# Protein abundance in wild-type human HEK293T cells (1 to 253 of 8108)

Whole-cell lysates of unmodified human HEK293T cells, an embryonic kidney-derived line, were profiled by label-free data-independent proteomics. They served as the parental control in a study of the lysosomal enzyme PLD3, which is proposed to make the lysosomal lipid bis(monoacylglycero)phosphate (BMP).

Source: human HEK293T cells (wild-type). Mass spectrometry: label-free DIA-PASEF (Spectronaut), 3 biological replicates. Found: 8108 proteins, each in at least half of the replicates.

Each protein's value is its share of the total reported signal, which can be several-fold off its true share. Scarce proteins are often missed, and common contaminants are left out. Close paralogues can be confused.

1. ENO1, Alpha-enolase [P06733]	5800 ppm
2. HNRNPK, Heterogeneous nuclear ribonucleoprotein K [P61978]	5100 ppm
3. EEF2, Elongation factor 2 [P13639]	5000 ppm
4. LDHB, L-lactate dehydrogenase B chain [P07195]	4300 ppm
5. ACTB, Actin, cytoplasmic 1 [P60709]	4300 ppm
6. TPI1, Triosephosphate isomerase [P60174]	3900 ppm
7. TUBB, Tubulin beta chain [P07437]	3900 ppm
8. HSP90AB1, Heat shock protein HSP 90-beta [P08238]	3900 ppm
9. HNRNPA2B1, Heterogeneous nuclear ribonucleoproteins A2/B1 [P22626]	3800 ppm
10. TUBA1A, Tubulin alpha-1A chain [Q71U36]	3500 ppm
11. HNRNPA1, Heterogeneous nuclear ribonucleoprotein A1 [P09651]	3300 ppm
12. RPLP0, Large ribosomal subunit protein uL10 [P05388]	3300 ppm
13. YWHAE, 14-3-3 protein epsilon [P62258]	3200 ppm
14. RPS27A, Ubiquitin-ribosomal protein eS31 fusion protein [P62979]	3200 ppm
15. PCBP2, Poly(rC)-binding protein 2 [Q15366]	3100 ppm
16. HSPA1A/HSPA1B, Heat shock 70 kDa protein 1A [P0DMV8]	3000 ppm
17. ALDOA, Fructose-bisphosphate aldolase A [P04075]	3000 ppm
18. YWHAZ, 14-3-3 protein zeta/delta [P63104]	3000 ppm
19. NCL, Nucleolin [P19338]	2900 ppm
20. HSPA8, Heat shock cognate 71 kDa protein [P11142]	2900 ppm
21. RPS18, Small ribosomal subunit protein uS13 [P62269]	2800 ppm
22. H2BC17/H2BC3/H2BC21, Histone H2B type 1-O [P23527]	2800 ppm
23. RPL29, Large ribosomal subunit protein eL29 [P47914]	2700 ppm
24. PPIA, Peptidyl-prolyl cis-trans isomerase A [P62937]	2700 ppm
25. CCT3, T-complex protein 1 subunit gamma [P49368]	2700 ppm
26. GAPDH, Glyceraldehyde-3-phosphate dehydrogenase [P04406]	2600 ppm
27. C1QBP, Complement component 1 Q subcomponent-binding protein, mitochondrial [Q07021]	2500 ppm
28. H4C1, Histone H4 [P62805]	2500 ppm
29. HSP90AA1, Heat shock protein HSP 90-alpha [P07900]	2400 ppm
30. EEF1A1, Elongation factor 1-alpha 1 [P68104]	2400 ppm
31. EIF5A, Eukaryotic translation initiation factor 5A-1 [P63241]	2400 ppm
32. PGAM1, Phosphoglycerate mutase 1 [P18669]	2400 ppm
33. CFL1, Cofilin-1 [P23528]	2400 ppm
34. CA2, Carbonic anhydrase 2 [P00918]	2400 ppm
35. PGK1, Phosphoglycerate kinase 1 [P00558]	2400 ppm
36. HNRNPH1, Heterogeneous nuclear ribonucleoprotein H1 [G8JLB6]	2400 ppm
37. YWHAQ, 14-3-3 protein theta [P27348]	2400 ppm
38. HNRNPC, Heterogeneous nuclear ribonucleoproteins C1/C2 [P07910]	2300 ppm
39. MIF, Macrophage migration inhibitory factor [P14174]	2300 ppm
40. TKT, Transketolase [P29401]	2200 ppm
41. HNRNPDL, Heterogeneous nuclear ribonucleoprotein D-like [O14979]	2200 ppm
42. LDHA, L-lactate dehydrogenase A chain [P00338]	2200 ppm
43. PKM, Pyruvate kinase PKM [P14618]	2100 ppm
44. RPS14, Small ribosomal subunit protein uS11 [P62263]	2100 ppm
45. PHGDH, D-3-phosphoglycerate dehydrogenase [O43175]	2100 ppm
46. HSPA9, Stress-70 protein, mitochondrial [P38646]	2100 ppm
47. RPS8, Small ribosomal subunit protein eS8 [P62241]	2000 ppm
48. RPL7A, Large ribosomal subunit protein eL8 [P62424]	2000 ppm
49. CLTC, Clathrin heavy chain 1 [Q00610]	2000 ppm
50. PFN1, Profilin-1 [P07737]	2000 ppm
51. KPNB1, Importin subunit beta-1 [Q14974]	2000 ppm
52. CKB, Creatine kinase B-type [P12277]	2000 ppm
53. HSPD1, 60 kDa heat shock protein, mitochondrial [P10809]	2000 ppm
54. TRIM28, Transcription intermediary factor 1-beta [Q13263]	2000 ppm
55. RPS13, Small ribosomal subunit protein uS15 [P62277]	2000 ppm
56. YBX1, Y-box-binding protein 1 [P67809]	1900 ppm
57. PRDX1, Peroxiredoxin-1 [Q06830]	1800 ppm
58. HNRNPD, Heterogeneous nuclear ribonucleoprotein D0 [Q14103]	1800 ppm
59. PTGES3, Prostaglandin E synthase 3 [Q15185]	1800 ppm
60. H2AC18, Histone H2A type 2-A [Q6FI13]	1800 ppm
61. UBA1, Ubiquitin-like modifier-activating enzyme 1 [P22314]	1800 ppm
62. ATP5F1B, ATP synthase F(1) complex subunit beta, mitochondrial [P06576]	1800 ppm
63. RPL7, Large ribosomal subunit protein uL30 [P18124]	1700 ppm
64. ACTN1, Alpha-actinin-1 [P12814]	1700 ppm
65. TXN, Thioredoxin [P10599]	1700 ppm
66. SOD1, Superoxide dismutase [Cu-Zn] [P00441]	1700 ppm
67. SFPQ, Splicing factor, proline- and glutamine-rich [P23246]	1700 ppm
68. HNRNPU, Heterogeneous nuclear ribonucleoprotein U [Q00839]	1700 ppm
69. MDH2, Malate dehydrogenase, mitochondrial [P40926]	1700 ppm
70. IPO5, Importin-5 [O00410]	1600 ppm
71. RANBP1, Ran-specific GTPase-activating protein [P43487]	1600 ppm
72. MARCKS, Myristoylated alanine-rich C-kinase substrate [P29966]	1600 ppm
73. NME2, Nucleoside diphosphate kinase B [P22392]	1600 ppm
74. GART, Trifunctional purine biosynthetic protein adenosine-3 [P22102]	1600 ppm
75. FLNA, Filamin-A [P21333]	1600 ppm
76. EIF4A1, Eukaryotic initiation factor 4A-I [P60842]	1600 ppm
77. RPL6, Large ribosomal subunit protein eL6 [Q02878]	1600 ppm
78. PRDX6, Peroxiredoxin-6 [P30041]	1600 ppm
79. DDX5, Probable ATP-dependent RNA helicase DDX5 [P17844]	1500 ppm
80. RPS3, Small ribosomal subunit protein uS3 [P23396]	1500 ppm
81. PRDX3, Thioredoxin-dependent peroxide reductase, mitochondrial [P30048]	1500 ppm
82. EEF1D, Elongation factor 1-delta [P29692]	1500 ppm
83. EEF1G, Elongation factor 1-gamma [P26641]	1500 ppm
84. HNRNPAB, Heterogeneous nuclear ribonucleoprotein A/B [Q99729]	1500 ppm
85. PARP1, Poly [ADP-ribose] polymerase 1 [P09874]	1500 ppm
86. SET, Protein SET [Q01105]	1500 ppm
87. PPA1, Inorganic pyrophosphatase [Q15181]	1500 ppm
88. FASN, Fatty acid synthase [P49327]	1500 ppm
89. PCBP1, Poly(rC)-binding protein 1 [Q15365]	1500 ppm
90. HSPA5, Endoplasmic reticulum chaperone BiP [P11021]	1500 ppm
91. NPM1, Nucleophosmin [P06748]	1500 ppm
92. ATIC, Bifunctional purine biosynthesis protein ATIC [P31939]	1500 ppm
93. ATP5F1A, ATP synthase F(1) complex subunit alpha, mitochondrial [P25705]	1500 ppm
94. Q8IWP6, Tubulin beta chain	1400 ppm
95. GSTP1, Glutathione S-transferase P [P09211]	1400 ppm
96. TAGLN2, Transgelin-2 [P37802]	1400 ppm
97. PAICS, Bifunctional phosphoribosylaminoimidazole carboxylase/phosphoribosylaminoimidazole succinocarboxamide synthetase [P22234]	1400 ppm
98. EIF3A, Eukaryotic translation initiation factor 3 subunit A [Q14152]	1400 ppm
99. TRAP1, Heat shock protein 75 kDa, mitochondrial [Q12931]	1400 ppm
100. XRCC5, X-ray repair cross-complementing protein 5 [P13010]	1400 ppm
101. CCT8, T-complex protein 1 subunit theta [P50990]	1400 ppm
102. CCT2, T-complex protein 1 subunit beta [P78371]	1400 ppm
103. PUF60, Poly(U)-binding-splicing factor PUF60 [Q9UHX1]	1400 ppm
104. MTHFD1, C-1-tetrahydrofolate synthase, cytoplasmic [P11586]	1400 ppm
105. IGF2BP1, Insulin-like growth factor 2 mRNA-binding protein 1 [Q9NZI8]	1300 ppm
106. HNRNPR, Heterogeneous nuclear ribonucleoprotein R [O43390]	1300 ppm
107. RUVBL1, RuvB-like 1 [Q9Y265]	1300 ppm
108. NAP1L1, Nucleosome assembly protein 1-like 1 [P55209]	1300 ppm
109. RPS7, Small ribosomal subunit protein eS7 [P62081]	1300 ppm
110. ILF3, Interleukin enhancer-binding factor 3 [Q12906]	1300 ppm
111. TUFM, Elongation factor Tu, mitochondrial [P49411]	1300 ppm
112. RPL31, Large ribosomal subunit protein eL31 [P62899]	1300 ppm
113. RPS12, Small ribosomal subunit protein eS12 [P25398]	1300 ppm
114. VIM, Vimentin [P08670]	1300 ppm
115. VCP, Transitional endoplasmic reticulum ATPase [P55072]	1300 ppm
116. GPI, Glucose-6-phosphate isomerase [P06744]	1300 ppm
117. HMGB1, High mobility group protein B1 [P09429]	1300 ppm
118. CS, Citrate synthase, mitochondrial [O75390]	1200 ppm
119. PA2G4, Proliferation-associated protein 2G4 [Q9UQ80]	1200 ppm
120. TALDO1, Transaldolase [P37837]	1200 ppm
121. RPL13A, Large ribosomal subunit protein uL13 [P40429]	1200 ppm
122. SNRPF, Small nuclear ribonucleoprotein F [P62306]	1200 ppm
123. RPS16, Small ribosomal subunit protein uS9 [P62249]	1200 ppm
124. CYCS, Cytochrome c [P99999]	1200 ppm
125. U2AF1, Splicing factor U2AF 35 kDa subunit [Q01081]	1200 ppm
126. HPRT1, Hypoxanthine-guanine phosphoribosyltransferase [P00492]	1200 ppm
127. CCT4, T-complex protein 1 subunit delta [P50991]	1200 ppm
128. PSMA1, Proteasome subunit alpha type-1 [P25786]	1200 ppm
129. MDH1, Malate dehydrogenase, cytoplasmic [P40925]	1200 ppm
130. RPSA, Small ribosomal subunit protein uS2 [P08865]	1200 ppm
131. Q53G92, Tubulin beta chain	1200 ppm
132. SSB, Lupus La protein [P05455]	1200 ppm
133. CCT7, T-complex protein 1 subunit eta [Q99832]	1200 ppm
134. RPL12, Large ribosomal subunit protein uL11 [P30050]	1200 ppm
135. RPLP1, Large ribosomal subunit protein P1 [P05386]	1200 ppm
136. STIP1, Stress-induced-phosphoprotein 1 [P31948]	1200 ppm
137. RPL9, Large ribosomal subunit protein uL6 [P32969]	1200 ppm
138. RPL4, Large ribosomal subunit protein uL4 [P36578]	1200 ppm
139. RPL3, Large ribosomal subunit protein uL3 [P39023]	1200 ppm
140. DHX9, ATP-dependent RNA helicase A [Q08211]	1100 ppm
141. CAND1, Cullin-associated NEDD8-dissociated protein 1 [Q86VP6]	1100 ppm
142. DDX3X, ATP-dependent RNA helicase DDX3X [O00571]	1100 ppm
143. SRSF1, Serine/arginine-rich splicing factor 1 [Q07955]	1100 ppm
144. PSMA5, Proteasome subunit alpha type-5 [P28066]	1100 ppm
145. PTBP1, Polypyrimidine tract-binding protein 1 [P26599]	1100 ppm
146. ETFA, Electron transfer flavoprotein subunit alpha, mitochondrial [P13804]	1100 ppm
147. PCNA, Proliferating cell nuclear antigen [P12004]	1100 ppm
148. LRPPRC, Leucine-rich PPR motif-containing protein, mitochondrial [P42704]	1100 ppm
149. RPS10-NUDT3, diphosphoinositol-polyphosphate diphosphatase [A0A1W2PQS6]	1100 ppm
150. ERH, Enhancer of rudimentary homolog [P84090]	1100 ppm
151. RPS9, Small ribosomal subunit protein uS4 [P46781]	1100 ppm
152. TARDBP, TAR DNA-binding protein 43 [Q13148]	1100 ppm
153. RPL30, Large ribosomal subunit protein eL30 [P62888]	1100 ppm
154. KHSRP, Far upstream element-binding protein 2 [Q92945]	1100 ppm
155. SUMO2, Small ubiquitin-related modifier 2 [P61956]	1100 ppm
156. RPL5, Large ribosomal subunit protein uL18 [P46777]	1100 ppm
157. LMNB1, Lamin-B1 [P20700]	1100 ppm
158. RPL28, Large ribosomal subunit protein eL28 [P46779]	1100 ppm
159. RPLP2, Large ribosomal subunit protein P2 [P05387]	1000 ppm
160. RAN, GTP-binding nuclear protein Ran [P62826]	1000 ppm
161. PRDX5, Peroxiredoxin-5, mitochondrial [P30044]	1000 ppm
162. GDI2, Rab GDP dissociation inhibitor beta [P50395]	1000 ppm
163. XRCC6, X-ray repair cross-complementing protein 6 [P12956]	1000 ppm
164. RPL14, 60S ribosomal protein L14 [Q6IPH7]	1000 ppm
165. TCP1, T-complex protein 1 subunit alpha [P17987]	1000 ppm
166. PEBP1, Phosphatidylethanolamine-binding protein 1 [P30086]	1000 ppm
167. ACLY, ATP-citrate synthase [P53396]	1000 ppm
168. ARHGDIA, Rho GDP-dissociation inhibitor 1 [P52565]	1000 ppm
169. IMPDH, Inosine-5'-monophosphate dehydrogenase [A0A994J749]	1000 ppm
170. PSMD1, 26S proteasome non-ATPase regulatory subunit 1 [Q99460]	1000 ppm
171. CCT5, T-complex protein 1 subunit epsilon [P48643]	1000 ppm
172. U2AF2, Splicing factor U2AF 65 kDa subunit [P26368]	1000 ppm
173. TPM3, Tropomyosin alpha-3 chain [P06753]	1000 ppm
174. LARS1, Leucine--tRNA ligase, cytoplasmic [Q9P2J5]	1000 ppm
175. PTMA, Prothymosin alpha [P06454]	1000 ppm
176. ST13, Hsc70-interacting protein [P50502]	980 ppm
177. TMPO, Lamina-associated polypeptide 2, isoforms beta/gamma [P42167]	980 ppm
178. RBMX, RNA-binding motif protein, X chromosome [P38159]	980 ppm
179. PRDX2, Peroxiredoxin-2 [P32119]	960 ppm
180. YARS1, Tyrosine--tRNA ligase, cytoplasmic [P54577]	960 ppm
181. CCT6A, T-complex protein 1 subunit zeta [P40227]	950 ppm
182. ACTG1, Actin, cytoplasmic 2 [K7EM38]	950 ppm
183. ANP32A, Acidic leucine-rich nuclear phosphoprotein 32 family member A [P39687]	950 ppm
184. DDT, D-dopachrome decarboxylase [P30046]	940 ppm
185. RPL18A, Large ribosomal subunit protein eL20 [Q02543]	930 ppm
186. SYNCRIP, Heterogeneous nuclear ribonucleoprotein Q [O60506]	930 ppm
187. RPS19, Small ribosomal subunit protein eS19 [P39019]	930 ppm
188. HSPA4, Heat shock 70 kDa protein 4 [P34932]	930 ppm
189. NACA, Nascent polypeptide-associated complex subunit alpha, muscle-specific form [E9PAV3]	930 ppm
190. EIF4A3, Eukaryotic initiation factor 4A-III [P38919]	930 ppm
191. TUBB4A, Tubulin beta-4A chain [P04350]	920 ppm
192. PDIA3, Protein disulfide-isomerase A3 [P30101]	920 ppm
193. RPL15, Large ribosomal subunit protein eL15 [P61313]	920 ppm
194. CAD, Multifunctional protein CAD [P27708]	920 ppm
195. PRMT5, Protein arginine N-methyltransferase 5 [O14744]	920 ppm
196. GANAB, Neutral alpha-glucosidase AB [Q14697]	910 ppm
197. NPM3, Nucleoplasmin-3 [O75607]	910 ppm
198. PRMT1, Protein arginine N-methyltransferase 1 [Q99873]	900 ppm
199. PARK7, Parkinson disease protein 7 [Q99497]	900 ppm
200. HMGB2, High mobility group protein B2 [P26583]	890 ppm
201. PPP2R1A, Serine/threonine-protein phosphatase 2A 65 kDa regulatory subunit A alpha isoform [P30153]	880 ppm
202. SRSF7, Serine/arginine-rich splicing factor 7 [Q16629]	870 ppm
203. HNRNPL, Heterogeneous nuclear ribonucleoprotein L [P14866]	870 ppm
204. ANXA5, Annexin A5 [P08758]	870 ppm
205. RPL22, Large ribosomal subunit protein eL22 [P35268]	870 ppm
206. SSRP1, FACT complex subunit SSRP1 [Q08945]	870 ppm
207. RPL11, Large ribosomal subunit protein uL5 [P62913]	860 ppm
208. PRPS1, Ribose-phosphate pyrophosphokinase 1 [P60891]	860 ppm
209. MCM3, DNA replication licensing factor MCM3 [P25205]	860 ppm
210. MCM5, DNA replication licensing factor MCM5 [P33992]	860 ppm
211. PDLIM1, PDZ and LIM domain protein 1 [O00151]	860 ppm
212. RPS2, Small ribosomal subunit protein uS5 [P15880]	860 ppm
213. SSBP1, Single-stranded DNA-binding protein, mitochondrial [Q04837]	850 ppm
214. NONO, Non-POU domain-containing octamer-binding protein [Q15233]	850 ppm
215. DLD, Dihydrolipoyl dehydrogenase, mitochondrial [P09622]	850 ppm
216. NPEPPS, Puromycin-sensitive aminopeptidase [P55786]	840 ppm
217. RACK1, Small ribosomal subunit protein RACK1 [P63244]	830 ppm
218. PABPC1, Polyadenylate-binding protein 1 [P11940]	830 ppm
219. DDX17, Probable ATP-dependent RNA helicase DDX17 [Q92841]	830 ppm
220. AHSA1, Activator of 90 kDa heat shock protein ATPase homolog 1 [O95433]	830 ppm
221. PHB1, Prohibitin 1 [P35232]	830 ppm
222. PDIA6, Protein disulfide-isomerase A6 [Q15084]	820 ppm
223. RTRAF, RNA transcription, translation and transport factor protein [Q9Y224]	820 ppm
224. CSTB, Cystatin-B [P04080]	810 ppm
225. ANXA6, Annexin A6 [P08133]	810 ppm
226. ANP32E, Acidic leucine-rich nuclear phosphoprotein 32 family member E [Q9BTT0]	810 ppm
227. EIF4G1, Eukaryotic translation initiation factor 4 gamma 1 [Q04637]	800 ppm
228. CAP1, Adenylyl cyclase-associated protein [D3DPU2]	800 ppm
229. HNRNPA3, Heterogeneous nuclear ribonucleoprotein A3 [P51991]	800 ppm
230. POLA1, DNA polymerase alpha catalytic subunit [P09884]	790 ppm
231. HEL-S-74, Lactoylglutathione lyase [V9HW62]	790 ppm
232. AHCY, Adenosylhomocysteinase [P23526]	790 ppm
233. SERBP1, SERPINE1 mRNA-binding protein 1 [Q8NC51]	790 ppm
234. RPL32, Large ribosomal subunit protein eL32 [P62910]	790 ppm
235. STOML2, Stomatin-like protein 2, mitochondrial [Q9UJZ1]	790 ppm
236. RPS4X, Small ribosomal subunit protein eS4, X isoform [P62701]	790 ppm
237. ACAT1, Acetyl-CoA acetyltransferase, mitochondrial [P24752]	790 ppm
238. CAPZA1, F-actin-capping protein subunit alpha-1 [P52907]	790 ppm
239. DDX39B, Spliceosome RNA helicase DDX39B [Q13838]	770 ppm
240. PSMD11, 26S proteasome non-ATPase regulatory subunit 11 [O00231]	770 ppm
241. HNRNPF, Heterogeneous nuclear ribonucleoprotein F [P52597]	770 ppm
242. RPS24, Small ribosomal subunit protein eS24 [P62847]	770 ppm
243. STMN1, Stathmin [P16949]	770 ppm
244. SNU13, NHP2-like protein 1 [P55769]	760 ppm
245. HNRNPM, Heterogeneous nuclear ribonucleoprotein M [P52272]	760 ppm
246. PRKDC, DNA-dependent protein kinase catalytic subunit [P78527]	760 ppm
247. PLS3, Plastin-3 [P13797]	760 ppm
248. DYNLL1, Dynein light chain 1, cytoplasmic [P63167]	760 ppm
249. AARS1, Alanine--tRNA ligase, cytoplasmic [P49588]	750 ppm
250. CLIC1, Chloride intracellular channel protein 1 [O00299]	750 ppm
251. NOP58, Nucleolar protein 58 [Q9Y2X3]	740 ppm
252. EIF3C, Eukaryotic translation initiation factor 3 subunit C [Q99613]	740 ppm
253. ADH5, Alcohol dehydrogenase class-3 [P11766]	740 ppm

Glycolytic enzymes (ENO1, TPI1, LDHB, ALDOA, PGK1), heterogeneous nuclear ribonucleoproteins, translation factors, tubulins and actin lead the list, as expected for a fast-growing cultured line. Serine synthesis enzyme PHGDH and carbonic anhydrase 2 also rank among the most abundant proteins.